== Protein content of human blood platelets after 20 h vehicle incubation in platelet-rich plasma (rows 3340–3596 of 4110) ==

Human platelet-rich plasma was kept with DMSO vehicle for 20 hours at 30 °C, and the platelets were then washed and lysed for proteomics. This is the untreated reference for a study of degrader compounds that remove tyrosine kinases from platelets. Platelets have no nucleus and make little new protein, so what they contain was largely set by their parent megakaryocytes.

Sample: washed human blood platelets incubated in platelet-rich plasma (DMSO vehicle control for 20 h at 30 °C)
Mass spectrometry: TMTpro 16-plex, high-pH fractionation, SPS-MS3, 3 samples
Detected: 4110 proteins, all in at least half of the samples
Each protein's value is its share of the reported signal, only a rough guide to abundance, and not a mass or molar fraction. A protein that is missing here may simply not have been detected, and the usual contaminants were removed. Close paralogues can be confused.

CMC1 (COX assembly mitochondrial protein homolog) [28 ppm]
AGTPBP1 (Cytosolic carboxypeptidase 1) [28 ppm]
NADK2 (NAD kinase 2, mitochondrial) [27 ppm]
AAMDC (Mth938 domain-containing protein) [27 ppm]
STK38L (Serine/threonine-protein kinase 38-like) [27 ppm]
TTC38 (Tetratricopeptide repeat protein 38) [27 ppm]
SYNE2 (Nesprin-2) [27 ppm]
PCBP3 (Poly(rC)-binding protein 3) [27 ppm]
Q8NEX1 (Ells2) [27 ppm]
ZDHHC5 (Palmitoyltransferase ZDHHC5) [27 ppm]
ATP5F1E (ATP synthase F(1) complex subunit epsilon, mitochondrial) [27 ppm]
A8K6Q3 (cDNA FLJ75880, highly similar to Homo sapiens synaptic vesicle glycoprotein 2A (SV2A), mRNA) [27 ppm]
TOR1B (Torsin-1B) [27 ppm]
MIEN1 (Migration and invasion enhancer 1) [27 ppm]
MYO9A (Unconventional myosin-IXa) [27 ppm]
TRADD (Tumor necrosis factor receptor type 1-associated DEATH domain protein) [27 ppm]
PHPT1 (14 kDa phosphohistidine phosphatase) [27 ppm]
B4E2P4 (cDNA FLJ58474, highly similar to Xaa-Pro aminopeptidase 1) [27 ppm]
RPS16 (40S ribosomal protein S16) [27 ppm]
CCNYL1 (Cyclin-Y-like protein 1) [27 ppm]
PITHD1 (PITH domain-containing protein 1) [27 ppm]
NAT1 (Arylamine N-acetyltransferase) [27 ppm]
B7Z1V4 ((S)-3-amino-2-methylpropionate transaminase) [27 ppm]
A0A7G6J4N4 (Ubiquitin carboxyl-terminal hydrolase) [27 ppm]
SIGIRR (Interleukin-1 receptor 8 long isoform) [27 ppm]
CHSY1 (Chondroitin sulfate synthase 1) [27 ppm]
DENND4B (DENN domain-containing protein 4B) [27 ppm]
B4DDB3 (Phosphorylase b kinase regulatory subunit) [27 ppm]
RAB6D (Ras-related protein Rab-6D) [27 ppm]
LSM7 (U6 snRNA-associated Sm-like protein LSm7) [27 ppm]
IGFBP2 (Insulin-like growth factor-binding protein 2) [27 ppm]
ERO1A (ERO1-like protein alpha) [27 ppm]
ACT (Actin-like protein) [27 ppm]
A8K897 (Nuclear pore complex protein Nup93) [26 ppm]
TMEM9 (Proton-transporting V-type ATPase complex assembly regulator TMEM9) [26 ppm]
ENO3 (Beta-enolase) [26 ppm]
UCK1 (Uridine/cytidine kinase) [26 ppm]
A8K9K1 (Calcium-transporting ATPase) [26 ppm]
KHK (Ketohexokinase) [26 ppm]
RIC8B (Resistance to inhibitors of cholinesterase 8 homolog B (C. elegans), isoform CRA_a) [26 ppm]
DCTN5 (Dynactin subunit 5) [26 ppm]
CFHR1 (Complement factor H-related protein 1) [26 ppm]
RPS4Y1 (Small ribosomal subunit protein eS4, Y isoform 1) [26 ppm]
A0A7S5BZM4 (IGH c1438_heavy_IGHV1-69_IGHD3-9_IGHJ3) [26 ppm]
HIP1 (Huntingtin-interacting protein 1) [26 ppm]
TOMM5 (Mitochondrial import receptor subunit TOM5 homolog) [26 ppm]
ZFYVE16 (Zinc finger FYVE domain-containing protein) [26 ppm]
LIPH (Lipase member H) [26 ppm]
PRPS1 (Ribose-phosphate pyrophosphokinase 1) [26 ppm]
RHBDD1 (Rhomboid-related protein 4) [26 ppm]
FUBP1 (Far upstream element-binding protein 1) [26 ppm]
NFU1 (NFU1 iron-sulfur cluster scaffold homolog, mitochondrial) [26 ppm]
GRPEL1 (GrpE protein homolog 1, mitochondrial) [26 ppm]
PXK (PX domain-containing protein kinase-like protein) [26 ppm]
RELN (Reelin) [26 ppm]
PNPO (Pyridoxal 5'-phosphate synthase) [26 ppm]
ERGIC3 (Endoplasmic reticulum-Golgi intermediate compartment protein 3) [26 ppm]
STRADA (STE20-related kinase adapter protein alpha) [26 ppm]
CHP (Calcium binding protein P22, isoform CRA_a) [26 ppm]
RPS13 (40S ribosomal protein S13) [26 ppm]
DKFZp686O15119 (Glutaminase) [26 ppm]
IGF1R (Tyrosine-protein kinase receptor) [26 ppm]
B7Z3K3 (Inositol-3-phosphate synthase 1) [26 ppm]
SSR3 (Signal sequence receptor subunit gamma) [26 ppm]
B4DI68 (cDNA FLJ61268, highly similar to Peroxisomal multifunctional enzyme type 2) [26 ppm]
C1S (Complement C1s subcomponent) [26 ppm]
FSCN1 (Fascin) [26 ppm]
B4E1P5 (cDNA FLJ56599, highly similar to Eukaryotic translation initiation factor 2C3) [26 ppm]
NDE1 (Nuclear distribution protein nudE homolog 1) [25 ppm]
ALG2 (Alpha-1,3/1,6-mannosyltransferase ALG2) [25 ppm]
TGFBRAP1 (Transforming growth factor-beta receptor-associated protein 1) [25 ppm]
B4DQS7 (cDNA FLJ51680, highly similar to ADP-ribosylation factor-like protein 5A) [25 ppm]
POTEI (POTE ankyrin domain family member I) [25 ppm]
COMMD8 (COMM domain-containing protein 8) [25 ppm]
CIAO2A (Cytosolic iron-sulfur assembly component 2A) [25 ppm]
B2R8W8 (Ras-related protein Rab-3) [25 ppm]
NECTIN1 (Nectin-1) [25 ppm]
A8K8Z4 (Complement component C6) [25 ppm]
CYB5A (Cytochrome b5) [25 ppm]
MPO (Myeloperoxidase) [25 ppm]
CMTM3 (CKLF-like MARVEL transmembrane domain containing 3, isoform CRA_a) [25 ppm]
CDC26 (Anaphase-promoting complex subunit CDC26) [25 ppm]
CPXM1 (Probable carboxypeptidase X1) [25 ppm]
PICALM (Phosphatidylinositol-binding clathrin assembly protein) [25 ppm]
GDAP1 (Ganglioside-induced differentiation-associated protein 1) [25 ppm]
ARG2 (Arginase) [25 ppm]
B7Z4C7 (cDNA FLJ57321, moderately similar to Moesin) [25 ppm]
B7Z592 (Zinc finger CCCH domain-containing protein 15) [25 ppm]
UNC119B (Protein unc-119 homolog B) [25 ppm]
GSTT1 (Glutathione S-transferase theta-1) [25 ppm]
STAB1 (Stabilin-1) [25 ppm]
SMAD2 (Mothers against decapentaplegic homolog 2) [25 ppm]
PHACTR2 (Phosphatase and actin regulator) [25 ppm]
UFSP2 (Ufm1-specific protease 2) [25 ppm]
NUDCD2 (NudC domain-containing protein 2) [25 ppm]
IRS1 (Insulin receptor substrate 1) [25 ppm]
BORCS5 (BLOC-1-related complex subunit 5) [25 ppm]
PIGO (GPI ethanolamine phosphate transferase 3, catalytic subunit) [25 ppm]
PLSCR1 (Phospholipid scramblase 1) [25 ppm]
B3KS35 (cDNA FLJ35372 fis, clone SKMUS2001742, highly similar to Sarcoplasmic/endoplasmic reticulum calcium ATPase 1) [25 ppm]
Q59FF7 (Diacylglycerol kinase) [25 ppm]
M0QYT0 (RRM domain-containing protein) [25 ppm]
TSPAN32 (Tetraspanin-32) [24 ppm]
ATP6V1G1 (V-type proton ATPase subunit G) [24 ppm]
WDR91 (WD repeat-containing protein 91) [24 ppm]
NXN (Nucleoredoxin) [24 ppm]
TBC1D7 (TBC1 domain family member 7) [24 ppm]
MASP1 (Mannan-binding lectin serine protease 1) [24 ppm]
CD274 (Programmed cell death 1 ligand 1) [24 ppm]
OXSM (3-oxoacyl-[acyl-carrier-protein] synthase, mitochondrial) [24 ppm]
MBP (Myelin basic protein) [24 ppm]
SEC11A (Signal peptidase complex catalytic subunit SEC11) [24 ppm]
TMEM68 (Transmembrane protein 68) [24 ppm]
LGALS3BP (Galectin-3-binding protein) [24 ppm]
B3KNZ3 (LIM and senescent cell antigen-like-containing domain protein) [24 ppm]
PDCL3 (Phosducin-like protein 3) [24 ppm]
B4DKX4 (Programmed cell death protein 4) [24 ppm]
FAM21A (FAM21A protein) [24 ppm]
LGALS7 (Galectin-7) [23 ppm]
PAK4 (Non-specific serine/threonine protein kinase) [23 ppm]
FAM177A1 (Protein FAM177A1) [23 ppm]
ATP6AP2 (ATPase H(+)-transporting lysosomal accessory protein 2) [23 ppm]
BCS1L (Mitochondrial chaperone BCS1) [23 ppm]
MANBA (Beta-mannosidase) [23 ppm]
ENAH (Protein enabled homolog) [23 ppm]
TTN (Titin) [23 ppm]
B2RB32 (Alpha-1,4 glucan phosphorylase) [23 ppm]
B4DRL5 (cDNA FLJ60834, highly similar to Engulfment and cell motility protein 2 (CED-12 homolog A)) [23 ppm]
SLC35E1 (Solute carrier family 35 member E1) [23 ppm]
TMSB10 (Thymosin, beta 10, isoform CRA_a) [23 ppm]
SDCBP (Syndecan binding protein (Syntenin), isoform CRA_a) [23 ppm]
CTDSP1 (Carboxy-terminal domain RNA polymerase II polypeptide A small phosphatase 1) [23 ppm]
PRKY (Putative serine/threonine-protein kinase PRKY) [23 ppm]
CXCL1 (Growth-regulated alpha protein) [23 ppm]
DNPH1 (5-hydroxymethyl-dUMP N-hydrolase) [23 ppm]
AK5 (Adenylate kinase isoenzyme 5) [23 ppm]
C9orf28 (Chromosome 9 open reading frame 28, isoform CRA_a) [23 ppm]
MLST8 (Target of rapamycin complex subunit LST8) [23 ppm]
hCG_1776081 (HCG1776081, isoform CRA_a) [23 ppm]
WDR41 (WD repeat domain 41 isoform 2) [23 ppm]
S100A14 (Protein S100-A14) [23 ppm]
SERBP1 (SERPINE1 mRNA binding protein 1, isoform CRA_c) [23 ppm]
A8K6L3 (cDNA FLJ76883, highly similar to Homo sapiens FKSG44 gene (FKSG44), mRNA) [23 ppm]
EIF1AD (Eukaryotic translation initiation factor 1A domain-containing protein) [23 ppm]
HPR (Haptoglobin-related protein) [23 ppm]
S6BGE0 (IgG H chain) [23 ppm]
AGRN (Agrin) [23 ppm]
DHRS11 (Dehydrogenase/reductase SDR family member 11) [23 ppm]
ACYP2 (Acylphosphatase-2) [23 ppm]
MIEF1 (Mitochondrial dynamics protein MID51) [22 ppm]
Q59EP1 (Annexin) [22 ppm]
WIPI2 (WD repeat domain phosphoinositide-interacting protein 2) [22 ppm]
B4E1D9 (cDNA FLJ55318, highly similar to Casein kinase I isoform alpha) [22 ppm]
A8KAH1 (L-serine-phosphatidylethanolamine phosphatidyltransferase) [22 ppm]
PSMB9 (Proteasome subunit beta) [22 ppm]
A8K2X6 (cDNA FLJ77840, highly similar to Homo sapiens solute carrier family 43, member 3 (SLC43A3), mRNA) [22 ppm]
SIL1 (Nucleotide exchange factor SIL1) [22 ppm]
HSPA14 (Heat shock 70 kDa protein 14) [22 ppm]
STK25 (Serine/threonine kinase 25 (STE20 homolog, yeast), isoform CRA_a) [22 ppm]
NF1 (Neurofibromin) [22 ppm]
RETREG3 (Reticulophagy regulator 3) [22 ppm]
OSBP2 (Oxysterol-binding protein) [22 ppm]
A0A384P5S9 (Epididymis secretory sperm binding protein) [22 ppm]
RNASET2 (Ribonuclease T2) [22 ppm]
USP31 (Ubiquitin carboxyl-terminal hydrolase 31) [22 ppm]
C6orf57 (Succinate dehydrogenase assembly factor 4, mitochondrial) [22 ppm]
CIAO1 (Probable cytosolic iron-sulfur protein assembly protein CIAO1) [22 ppm]
GALNT4 (Polypeptide N-acetylgalactosaminyltransferase 4) [22 ppm]
B7Z532 (cDNA FLJ51028, highly similar to 60 kDa heat shock protein, mitochondrial) [22 ppm]
RAPGEF6 (HCG1981012, isoform CRA_b) [22 ppm]
B0FTY2 (NudC-like protein) [22 ppm]
PPP2R2D (Serine/threonine-protein phosphatase 2A 55 kDa regulatory subunit B delta isoform) [22 ppm]
ABCB11 (Bile salt export pump) [22 ppm]
B7Z1D9 (cDNA FLJ61097, highly similar to Plasminogen activator inhibitor 1) [22 ppm]
SEL1L (Protein sel-1 homolog 1) [22 ppm]
MAP3K6 (Mitogen-activated protein kinase kinase kinase 6) [22 ppm]
URCC5 (URCC5) [22 ppm]
EPPK1 (Epiplakin) [22 ppm]
BRAF (Serine/threonine-protein kinase B-raf) [22 ppm]
MSI2 (RNA-binding protein Musashi homolog 2) [22 ppm]
CNNM4 (Metal transporter CNNM4) [22 ppm]
CNNM2 (Metal transporter CNNM2) [22 ppm]
SPCS1 (Signal peptidase complex subunit 1) [22 ppm]
FCHO2 (F-BAR domain only protein 2) [21 ppm]
NDUFB5 (NADH dehydrogenase [ubiquinone] 1 beta subcomplex subunit 5, mitochondrial) [21 ppm]
SHFL (Shiftless antiviral inhibitor of ribosomal frameshifting protein) [21 ppm]
NDUFAF4 (NADH dehydrogenase [ubiquinone] 1 alpha subcomplex assembly factor 4) [21 ppm]
NDUFB4 (NADH dehydrogenase [ubiquinone] 1 beta subcomplex subunit 4) [21 ppm]
COL1A1 (Collagen alpha-1(I) chain) [21 ppm]
A0A6G9EL94 (COL4A1s) [21 ppm]
B4DUF7 (cDNA FLJ51307, highly similar to Bone morphogenetic protein 6) [21 ppm]
NUDCD1 (NudC domain-containing protein 1) [21 ppm]
C2orf76 (UPF0538 protein C2orf76) [21 ppm]
B7Z4R3 (CCT-beta) [21 ppm]
TMEM222 (Transmembrane protein 222) [21 ppm]
NCEH1 (Neutral cholesterol ester hydrolase 1) [21 ppm]
ND5 (NADH-ubiquinone oxidoreductase chain 5) [21 ppm]
GOSR1 (Golgi SNAP receptor complex member 1) [21 ppm]
NTPCR (Cancer-related nucleoside-triphosphatase) [21 ppm]
B4DM48 (cDNA FLJ60689, highly similar to Adapter-related protein complex 4 epsilon-1 subunit) [21 ppm]
TMEM106B (TMEM106B protein) [21 ppm]
A8KAN5 (cDNA FLJ75097, highly similar to Homo sapiens upstream binding protein 1 (LBP-1a) (UBP1), mRNA) [21 ppm]
ZSWIM9 (Uncharacterized protein ZSWIM9) [21 ppm]
MOB3C (MOB kinase activator 3C) [21 ppm]
TMEM168 (Transmembrane protein 168) [21 ppm]
MFAP3L (Microfibrillar-associated protein 3-like) [21 ppm]
DKFZp451F1115 (Rho GTPase-activating protein 32) [20 ppm]
TOR2A (Torsin-2A) [20 ppm]
EIF4EBP1 (Eukaryotic translation initiation factor 4E-binding protein 1) [20 ppm]
CTSG (Cathepsin G) [20 ppm]
BTF3L4 (Transcription factor BTF3 homolog 4) [20 ppm]
NME1 (Nucleoside diphosphate kinase A) [20 ppm]
PTGES3L-AARSD1 (PTGES3L-AARSD1 readthrough) [20 ppm]
NFAT5 (Nuclear factor of activated T-cells 5, tonicity-responsive, isoform CRA_b) [20 ppm]
B4DIZ6 (cDNA FLJ57941, highly similar to Nucleoside diphosphate-linked moiety X motif16) [20 ppm]
SEH1L (Nucleoporin SEH1) [20 ppm]
PGLYRP2 (N-acetylmuramoyl-L-alanine amidase) [20 ppm]
B2R7G6 (Histidine--tRNA ligase) [20 ppm]
RBPMS2 (RNA-binding protein with multiple splicing 2) [20 ppm]
SFXN2 (Sideroflexin-2) [20 ppm]
CEMIP (Cell migration-inducing and hyaluronan-binding protein) [20 ppm]
TK2 (TK2 protein) [20 ppm]
Q9NZ90 (Carboxypeptidase) [20 ppm]
KPNA4 (Importin subunit alpha-3) [20 ppm]
FBXL18 (F-box/LRR-repeat protein 18) [20 ppm]
SF3B3 (Splicing factor 3B subunit 3) [20 ppm]
GALE (UDP-glucose 4-epimerase) [20 ppm]
FGR (Tyrosine-protein kinase Fgr) [20 ppm]
LRCH1 (Leucine-rich repeat and calponin homology domain-containing protein 1) [20 ppm]
HSPA2 (Heat shock-related 70 kDa protein 2) [20 ppm]
IRS2 (Insulin receptor substrate 2) [20 ppm]
SNX21 (Sorting nexin-21) [20 ppm]
SLC27A3 (Solute carrier family 27 (Fatty acid transporter), member 3, isoform CRA_d) [20 ppm]
WDSUB1 (WD repeat, SAM and U-box domain-containing protein 1) [20 ppm]
CD58 (CD58 protein) [20 ppm]
TMUB1 (Transmembrane and ubiquitin-like domain-containing protein 1) [20 ppm]
UBXN7 (UBX domain-containing protein 7) [20 ppm]
B4DGS9 (cDNA FLJ58364, highly similar to Sideroflexin-5) [20 ppm]
BTD (Biotinidase) [19 ppm]
MCCC1 (Methylcrotonoyl-CoA carboxylase 1 isoform 1) [19 ppm]
APEX1 (DNA-(apurinic or apyrimidinic site) endonuclease) [19 ppm]
NCF4 (Neutrophil cytosol factor 4) [19 ppm]
ABCB10 (ATP-binding cassette sub-family B member 10, mitochondrial) [19 ppm]
A0A1U9X7U3 ((3R)-3-hydroxyacyl-CoA dehydrogenase) [19 ppm]
VTI1B (Vesicle transport through interaction with t-SNAREs homolog 1B) [19 ppm]
PLA2G15 (Lysosomal phospholipase A and acyltransferase) [19 ppm]
KNTC1 (Kinetochore-associated protein 1) [19 ppm]
POF1B (Protein POF1B) [19 ppm]
NT5C3 (5'-nucleotidase) [19 ppm]
AASS (Lysine ketoglutarate reductase) [19 ppm]
TBC1D25 (TBC1 domain family member 25) [19 ppm]
CLPTM1 (Putative lipid scramblase CLPTM1) [19 ppm]
PLOD2 (Procollagen-lysine 5-dioxygenase) [19 ppm]
HSDL2 (Hydroxysteroid dehydrogenase-like protein 2) [19 ppm]
SYNJ2BP (Synaptojanin-2-binding protein) [19 ppm]
RADIL (Ras-associating and dilute domain-containing protein) [19 ppm]
BDH1 (D-beta-hydroxybutyrate dehydrogenase, mitochondrial) [19 ppm]